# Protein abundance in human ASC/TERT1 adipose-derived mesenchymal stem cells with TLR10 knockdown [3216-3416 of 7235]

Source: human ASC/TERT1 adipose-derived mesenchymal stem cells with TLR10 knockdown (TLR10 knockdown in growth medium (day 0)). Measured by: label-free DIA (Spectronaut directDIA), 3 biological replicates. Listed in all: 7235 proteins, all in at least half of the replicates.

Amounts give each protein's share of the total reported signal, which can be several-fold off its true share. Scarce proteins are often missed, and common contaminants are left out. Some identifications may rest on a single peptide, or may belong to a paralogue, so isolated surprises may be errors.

| rank | gene name | protein | amount (ppm) |
| --- | --- | --- | --- |
| 3216 | BCAS2 | Pre-mRNA-splicing factor SPF27 | 22 |
| 3217 | NCBP3 | Nuclear cap-binding protein subunit 3 | 22 |
| 3218 | ACADS | Short-chain specific acyl-CoA dehydrogenase, mitochondrial | 22 |
| 3219 | YY1 | Transcriptional repressor protein YY1 | 22 |
| 3220 | CARD11 | Caspase recruitment domain-containing protein 11 | 22 |
| 3221 | CTIF | CBP80/20-dependent translation initiation factor | 22 |
| 3222 | XRN1 | 5'-3' exoribonuclease 1 | 22 |
| 3223 | MEPCE | 7SK snRNA methylphosphate capping enzyme | 22 |
| 3224 | RPTOR | Regulatory-associated protein of mTOR | 22 |
| 3225 | KLC2 | Kinesin light chain 2 | 22 |
| 3226 | STING1 | Stimulator of interferon genes protein | 22 |
| 3227 | APEX2 | DNA-(apurinic or apyrimidinic site) endonuclease 2 | 22 |
| 3228 | MKRN2 | E3 ubiquitin-protein ligase makorin-2 | 22 |
| 3229 | GSPT2 | Eukaryotic peptide chain release factor GTP-binding subunit ERF3B | 22 |
| 3230 | SUPT5H | Transcription elongation factor SPT5 | 22 |
| 3231 | SNAPIN | SNARE-associated protein Snapin | 22 |
| 3232 | EPC1 | Enhancer of polycomb homolog 1 | 22 |
| 3233 | DNTTIP2 | Deoxynucleotidyltransferase terminal-interacting protein 2 | 22 |
| 3234 | RCL1 | RNA 3'-terminal phosphate cyclase-like protein | 22 |
| 3235 | FECH | Ferrochelatase, mitochondrial | 22 |
| 3236 | GATAD2B | Transcriptional repressor p66-beta | 22 |
| 3237 | TKFC | Triokinase/FMN cyclase | 22 |
| 3238 | MINDY3 | Ubiquitin carboxyl-terminal hydrolase MINDY-3 | 22 |
| 3239 | PAK4 | Serine/threonine-protein kinase PAK 4 | 22 |
| 3240 | ERGIC2 | Endoplasmic reticulum-Golgi intermediate compartment protein 2 | 22 |
| 3241 | TRIP12 | E3 ubiquitin-protein ligase TRIP12 | 22 |
| 3242 | ARHGEF18 | Rho guanine nucleotide exchange factor 18 | 22 |
| 3243 | MTCH1 | Mitochondrial carrier homolog 1 | 22 |
| 3244 | SMAP | Small acidic protein | 22 |
| 3245 | SLC25A13 | Electrogenic aspartate/glutamate antiporter SLC25A13, mitochondrial | 22 |
| 3246 | TSC22D1 | TSC22 domain family protein 1 | 22 |
| 3247 | TBC1D4 | TBC1 domain family member 4 | 22 |
| 3248 | REEP3 | Receptor expression-enhancing protein 3 | 21 |
| 3249 | ARPIN | Arpin | 21 |
| 3250 | NXT2/NXT1 | NTF2-related export protein 2 | 21 |
| 3251 | TRIM44 | Tripartite motif-containing protein 44 | 21 |
| 3252 | TUT7 | Terminal uridylyltransferase 7 | 21 |
| 3253 | IVD | Isovaleryl-CoA dehydrogenase, mitochondrial | 21 |
| 3254 | NELFA | Negative elongation factor A | 21 |
| 3255 | XPO4 | Exportin-4 | 21 |
| 3256 | TFF3 | Trefoil factor 3 | 21 |
| 3257 | HECTD3 | E3 ubiquitin-protein ligase HECTD3 | 21 |
| 3258 | LARS2 | Leucine--tRNA ligase, mitochondrial | 21 |
| 3259 | DNM1 | Dynamin-1 | 21 |
| 3260 | VKORC1L1 | Vitamin K epoxide reductase complex subunit 1-like protein 1 | 21 |
| 3261 | ZCCHC8 | Zinc finger CCHC domain-containing protein 8 | 21 |
| 3262 | NGDN | Neuroguidin | 21 |
| 3263 | GTF2A2 | Transcription initiation factor IIA subunit 2 | 21 |
| 3264 | PUM3 | Pumilio homolog 3 | 21 |
| 3265 | SGTB | Small glutamine-rich tetratricopeptide repeat-containing protein beta | 21 |
| 3266 | WRN | Bifunctional 3'-5' exonuclease/ATP-dependent helicase WRN | 21 |
| 3267 | MAN2B1 | Lysosomal alpha-mannosidase | 21 |
| 3268 | TCEAL4 | Transcription elongation factor A protein-like 4 | 21 |
| 3269 | FOCAD | Focadhesin | 21 |
| 3270 | AAAS | Aladin | 21 |
| 3271 | PNPO | Pyridoxine-5'-phosphate oxidase | 21 |
| 3272 | NOL3 | Nucleolar protein 3 | 21 |
| 3273 | ELOA | Elongin-A | 21 |
| 3274 | EXOC5 | Exocyst complex component 5 | 21 |
| 3275 | ERLIN1 | Erlin-1 | 21 |
| 3276 | ATG5 | Autophagy protein 5 | 21 |
| 3277 | SRGAP1 | SLIT-ROBO Rho GTPase-activating protein 1 | 21 |
| 3278 | NDUFV3 | NADH dehydrogenase [ubiquinone] flavoprotein 3, mitochondrial | 21 |
| 3279 | FXN | Frataxin, mitochondrial | 21 |
| 3280 | TFG | Protein TFG | 21 |
| 3281 | ZC3H4 | Zinc finger CCCH domain-containing protein 4 | 21 |
| 3282 | ELMOD2 | ELMO domain-containing protein 2 | 21 |
| 3283 | SORBS2 | Sorbin and SH3 domain-containing protein 2 | 21 |
| 3284 | ERMP1 | Endoplasmic reticulum metallopeptidase 1 | 21 |
| 3285 | AVEN | Cell death regulator Aven | 21 |
| 3286 | ATM | Serine-protein kinase ATM | 21 |
| 3287 | ADAM17 | Disintegrin and metalloproteinase domain-containing protein 17 | 21 |
| 3288 | DPM3 | Dolichol-phosphate mannosyltransferase subunit 3 | 21 |
| 3289 | IRGQ | Immunity-related GTPase family Q protein | 21 |
| 3290 | MRPL16 | Large ribosomal subunit protein uL16m | 21 |
| 3291 | TLK2 | Serine/threonine-protein kinase tousled-like 2 | 21 |
| 3292 | LPIN3 | Phosphatidate phosphatase LPIN3 | 21 |
| 3293 | PPP6R2 | Serine/threonine-protein phosphatase 6 regulatory subunit 2 | 21 |
| 3294 | FBXO24 | F-box only protein 24 | 21 |
| 3295 | SDCBP2 | Syntenin-2 | 21 |
| 3296 | APOOL | MICOS complex subunit MIC27 | 21 |
| 3297 | ZFPL1 | Zinc finger protein-like 1 | 21 |
| 3298 | LDLR | Low-density lipoprotein receptor | 21 |
| 3299 | MNDA | Myeloid cell nuclear differentiation antigen | 21 |
| 3300 | DOHH | Deoxyhypusine hydroxylase | 21 |
| 3301 | ACOX3 | Peroxisomal acyl-coenzyme A oxidase 3 | 21 |
| 3302 | NDUFA9 | NADH dehydrogenase [ubiquinone] 1 alpha subcomplex subunit 9, mitochondrial | 21 |
| 3303 | NIPSNAP1 | Protein NipSnap homolog 1 | 21 |
| 3304 | PGGT1B | Geranylgeranyl transferase type-1 subunit beta | 21 |
| 3305 | TRIM56 | E3 ubiquitin-protein ligase TRIM56 | 21 |
| 3306 | DNAAF10 | Dynein axonemal assembly factor 10 | 21 |
| 3307 | FABP3 | Fatty acid-binding protein, heart | 21 |
| 3308 | CTBP2 | C-terminal-binding protein 2 | 21 |
| 3309 | ABCC1 | Multidrug resistance-associated protein 1 | 21 |
| 3310 | GFM1 | Elongation factor G, mitochondrial | 21 |
| 3311 | MFGE8 | Lactadherin | 21 |
| 3312 | WRNIP1 | ATPase WRNIP1 | 21 |
| 3313 | NECTIN2 | Nectin-2 | 21 |
| 3314 | UQCC1 | Ubiquinol-cytochrome c reductase complex assembly factor 1 | 21 |
| 3315 | TMLHE | Trimethyllysine dioxygenase, mitochondrial | 21 |
| 3316 | DDX54 | ATP-dependent RNA helicase DDX54 | 21 |
| 3317 | PDS5B | Sister chromatid cohesion protein PDS5 homolog B | 21 |
| 3318 | EFR3A | Protein EFR3 homolog A | 21 |
| 3319 | TMF1 | TATA element modulatory factor | 21 |
| 3320 | PAPOLA | Poly(A) polymerase alpha | 21 |
| 3321 | EXOSC5 | Exosome complex component RRP46 | 21 |
| 3322 | SETD3 | Actin-histidine N-methyltransferase | 21 |
| 3323 | PDLIM2 | PDZ and LIM domain protein 2 | 21 |
| 3324 | PLCD1 | 1-phosphatidylinositol 4,5-bisphosphate phosphodiesterase delta-1 | 21 |
| 3325 | WDR13 | WD repeat-containing protein 13 | 21 |
| 3326 | IFITM2 | Interferon-induced transmembrane protein 2 | 21 |
| 3327 | NDUFS4 | NADH dehydrogenase [ubiquinone] iron-sulfur protein 4, mitochondrial | 21 |
| 3328 | OGT | UDP-N-acetylglucosamine--peptide N-acetylglucosaminyltransferase 110 kDa subunit | 21 |
| 3329 | MMTAG2 | Multiple myeloma tumor-associated protein 2 | 21 |
| 3330 | GPKOW | G-patch domain and KOW motifs-containing protein | 21 |
| 3331 | CERT1 | Ceramide transfer protein | 21 |
| 3332 | HLA-E | HLA class I histocompatibility antigen, alpha chain E | 21 |
| 3333 | UTP15 | U3 small nucleolar RNA-associated protein 15 homolog | 21 |
| 3334 | SMIM20 | Small integral membrane protein 20 | 21 |
| 3335 | SCYL1 | N-terminal kinase-like protein | 21 |
| 3336 | STX12 | Syntaxin-12 | 21 |
| 3337 | TMEM68 | DGAT1/2-independent enzyme synthesizing storage lipids | 21 |
| 3338 | CHCHD6 | MICOS complex subunit MIC25 | 21 |
| 3339 | NAB2 | NGFI-A-binding protein 2 | 21 |
| 3340 | PLA2G15 | Lysosomal phospholipase A and acyltransferase | 21 |
| 3341 | SEC63 | Translocation protein SEC63 homolog | 21 |
| 3342 | HMGCS1 | Hydroxymethylglutaryl-CoA synthase, cytoplasmic | 20 |
| 3343 | RIOK2 | Serine/threonine-protein kinase RIO2 | 20 |
| 3344 | UTP4 | U3 small nucleolar RNA-associated protein 4 homolog | 20 |
| 3345 | ENSA | Alpha-endosulfine | 20 |
| 3346 | MSRB2 | Methionine-R-sulfoxide reductase B2, mitochondrial | 20 |
| 3347 | ZC3H7A | Zinc finger CCCH domain-containing protein 7A | 20 |
| 3348 | GPR89A/GPR89B | Golgi pH regulator A | 20 |
| 3349 | PSMG2 | Proteasome assembly chaperone 2 | 20 |
| 3350 | COMMD3 | COMM domain-containing protein 3 | 20 |
| 3351 | HAGH | Hydroxyacylglutathione hydrolase, mitochondrial | 20 |
| 3352 | ATXN2 | Ataxin-2 | 20 |
| 3353 | P2RX4 | P2X purinoceptor 4 | 20 |
| 3354 | B3GAT3 | Galactosylgalactosylxylosylprotein 3-beta-glucuronosyltransferase 3 | 20 |
| 3355 | FNBP1 | Formin-binding protein 1 | 20 |
| 3356 | ITGA3 | Integrin alpha-3 | 20 |
| 3357 | XRCC4 | DNA repair protein XRCC4 | 20 |
| 3358 | POGLUT2 | Protein O-glucosyltransferase 2 | 20 |
| 3359 | NFKBIB | NF-kappa-B inhibitor beta | 20 |
| 3360 | DHX30 | ATP-dependent RNA helicase DHX30 | 20 |
| 3361 | ZC3H18 | Zinc finger CCCH domain-containing protein 18 | 20 |
| 3362 | PNKP | Bifunctional polynucleotide phosphatase/kinase | 20 |
| 3363 | C8orf82 | UPF0598 protein C8orf82 | 20 |
| 3364 | SMYD5 | Protein-lysine N-trimethyltransferase SMYD5 | 20 |
| 3365 | SMC2 | Structural maintenance of chromosomes protein 2 | 20 |
| 3366 | GALNS | N-acetylgalactosamine-6-sulfatase | 20 |
| 3367 | WDR82 | WD repeat-containing protein 82 | 20 |
| 3368 | DNAJB2 | DnaJ homolog subfamily B member 2 | 20 |
| 3369 | INTS5 | Integrator complex subunit 5 | 20 |
| 3370 | ZMPSTE24 | CAAX prenyl protease 1 homolog | 20 |
| 3371 | LPIN1 | Phosphatidate phosphatase LPIN1 | 20 |
| 3372 | STX8 | Syntaxin-8 | 20 |
| 3373 | DENND10 | DENN domain-containing protein 10 | 20 |
| 3374 | CAMKK2 | Calcium/calmodulin-dependent protein kinase kinase 2 | 20 |
| 3375 | TM9SF2 | Transmembrane 9 superfamily member 2 | 20 |
| 3376 | TSGA10 | Testis-specific gene 10 protein | 20 |
| 3377 | TXN2 | Thioredoxin, mitochondrial | 20 |
| 3378 | HOOK3 | Protein Hook homolog 3 | 20 |
| 3379 | SSH1 | Protein phosphatase Slingshot homolog 1 | 20 |
| 3380 | MRPL33 | Large ribosomal subunit protein bL33m | 20 |
| 3381 | ARL6IP6 | ADP-ribosylation factor-like protein 6-interacting protein 6 | 20 |
| 3382 | SUPV3L1 | ATP-dependent RNA helicase SUPV3L1, mitochondrial | 20 |
| 3383 | MAPK9 | Mitogen-activated protein kinase 9 | 20 |
| 3384 | CYBC1 | Cytochrome b-245 chaperone 1 | 20 |
| 3385 | TACO1 | Translational activator of cytochrome c oxidase 1 | 20 |
| 3386 | PIH1D1 | PIH1 domain-containing protein 1 | 20 |
| 3387 | LAMP2 | Lysosome-associated membrane glycoprotein 2 | 20 |
| 3388 | IFT56 | Intraflagellar transport protein 56 | 20 |
| 3389 | SZRD1 | SUZ RNA-binding domain-containing | 20 |
| 3390 | SRC | Proto-oncogene tyrosine-protein kinase Src | 20 |
| 3391 | NDUFA7 | NADH dehydrogenase [ubiquinone] 1 alpha subcomplex subunit 7 | 20 |
| 3392 | ELAC2 | Zinc phosphodiesterase ELAC protein 2 | 20 |
| 3393 | ZW10 | Centromere/kinetochore protein zw10 homolog | 20 |
| 3394 | MLF2 | Myeloid leukemia factor 2 | 20 |
| 3395 | PPP3CC | Serine/threonine-protein phosphatase 2B catalytic subunit gamma isoform | 20 |
| 3396 | PXK | PX domain-containing protein kinase-like protein | 20 |
| 3397 | B4GALT1 | Beta-1,4-galactosyltransferase 1 | 20 |
| 3398 | TRIM4 | E3 ubiquitin-protein ligase TRIM4 | 20 |
| 3399 | EOGT | EGF domain-specific O-linked N-acetylglucosamine transferase | 20 |
| 3400 | GNPTG | N-acetylglucosamine-1-phosphotransferase subunit gamma | 20 |
| 3401 | RAB8B | Ras-related protein Rab-8B | 20 |
| 3402 | TTC4 | Tetratricopeptide repeat protein 4 | 20 |
| 3403 | PRPF38B | Pre-mRNA-splicing factor 38B | 20 |
| 3404 | POLR2G | DNA-directed RNA polymerase II subunit RPB7 | 20 |
| 3405 | RAB4A | Ras-related protein Rab-4A | 20 |
| 3406 | VAMP2 | Vesicle-associated membrane protein 2 | 20 |
| 3407 | TLE3 | Transducin-like enhancer protein 3 | 20 |
| 3408 | FBXO22 | F-box only protein 22 | 20 |
| 3409 | MRPS5 | Small ribosomal subunit protein uS5m | 20 |
| 3410 | MYD88 | Myeloid differentiation primary response protein MyD88 | 20 |
| 3411 | MMGT1 | ER membrane protein complex subunit 5 | 20 |
| 3412 | IFIT5 | Interferon-induced protein with tetratricopeptide repeats 5 | 20 |
| 3413 | DDX20 | Probable ATP-dependent RNA helicase DDX20 | 20 |
| 3414 | HABP2 | Factor VII-activating protease | 20 |
| 3415 | CNTNAP1 | Contactin-associated protein 1 | 20 |
| 3416 | RBCK1 | RanBP-type and C3HC4-type zinc finger-containing protein 1 | 20 |